CYP71B28 Cytochrome P450 71B28, Arabidopsis thaliana

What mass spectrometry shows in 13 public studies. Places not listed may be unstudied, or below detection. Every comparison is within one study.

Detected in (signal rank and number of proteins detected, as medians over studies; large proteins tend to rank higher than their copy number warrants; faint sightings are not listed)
- root — no. 1800 of 7600 (3 studies, 1800 to 3800)
- shoot — no. 2500 of 6100 (2 studies, 1300 to 3700)
- seedling — no. 2400 of 4300 (2 studies, 1700 to 3200)
- seed — no. 3300 of 7800 (1 study)
- leaf epidermis (Arabidopsis thaliana with Fusarium graminearum) — no. 2400 of 3600 (1 study)
- whole plant — no. 3300 of 6200 (3 studies, 2700 to 7000)
- leaf — no. 2800 of 4300 (1 study)

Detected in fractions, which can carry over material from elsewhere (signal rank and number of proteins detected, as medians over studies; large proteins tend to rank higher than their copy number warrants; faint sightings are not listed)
- seed, monosomes — no. 1700 of 5900 (1 study)

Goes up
- snap33-1 mutant vs wild type [12-day-old Arabidopsis thaliana seedlings]: 1.5× (n=3)

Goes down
- gun1-101 clpc1 double mutant (20 days) vs wild type (11 days) [seedlings of Arabidopsis thaliana Col-0]: 2.3× (n=3)
- nitrogen starvation vs control with nitrogen, in atg5 knockout [Arabidopsis thaliana plants]: 5.6× (n=4)
- nitrogen starvation vs control with nitrogen, in atg8 nine-gene mutant [Arabidopsis thaliana plants]: 2.4× (n=4)